Title: Streptococcus pneumoniae BHN100 in exponential phase: nasal metal ion concentrations versus standard defined medium

The serotype 19F carriage isolate BHN100 was grown to exponential phase in two chemically defined media. One is the standard medium. The other has metal ion concentrations matched to human nasal fluid, with manganese and cobalt at the detection limit of the nasal measurements. Pneumococci import manganese through the PsaABC transporter, which is induced when manganese is scarce.

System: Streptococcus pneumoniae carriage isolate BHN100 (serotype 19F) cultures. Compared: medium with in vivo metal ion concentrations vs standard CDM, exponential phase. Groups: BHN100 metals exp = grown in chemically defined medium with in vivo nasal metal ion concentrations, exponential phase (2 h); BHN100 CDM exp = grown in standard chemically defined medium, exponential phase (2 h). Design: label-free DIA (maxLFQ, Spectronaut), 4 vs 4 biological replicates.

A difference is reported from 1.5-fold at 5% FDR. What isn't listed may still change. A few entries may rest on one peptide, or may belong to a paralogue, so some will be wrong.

Of 1509 proteins tested, 7 were higher and 4 lower in “BHN100 metals exp” than in “BHN100 CDM exp”.

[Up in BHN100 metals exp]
BHN100_02060 (Phosphate-binding protein PstS 2): 26×, 4/4 agree, q=0.009; BHN100_00279 (hypothetical protein): 14×, 4/4 agree, q=0.01; BHN100_00372 (Manganese import ATP-binding protein ScaC): 7.5×, 4/4 agree, q=0.001; BHN100_00374 (Manganese ABC transporter substrate-binding lipoprotein): 7.2×, 4/4 agree, q=0.01; BHN100_00059 (putative HTH-type transcriptional regulator): 4.3×, 4/4 agree, q=0.05; BHN100_00978 (hypothetical protein): 3.5×, 4/4 agree, q=0.006; BHN100_00977 (putative ABC transporter ATP-binding protein): 3.3×, 4/4 agree, q=0.02.

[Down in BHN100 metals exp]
BHN100_02048 (hypothetical protein): 38×, 4/4 agree, q=0.02; BHN100_00811 (Petrobactin-binding protein YclQ): 6.8×, 4/4 agree, q=0.01; BHN100_01857 (Acetoin:2,6-dichlorophenolindophenol oxidoreductase subunit alpha): 4.4×, 4/4 agree, q=0.02; BHN100_01130 (Energy-coupling factor transporter transmembrane protein EcfT): 2.1×, 4/4 agree, q=0.02.

The manganese importer ATPase ScaC and a manganese-binding lipoprotein are higher in the nasal-metal medium, consistent with a manganese-limited environment. A phosphate-binding protein PstS is also strongly raised. The petrobactin-binding siderophore protein YclQ is lower.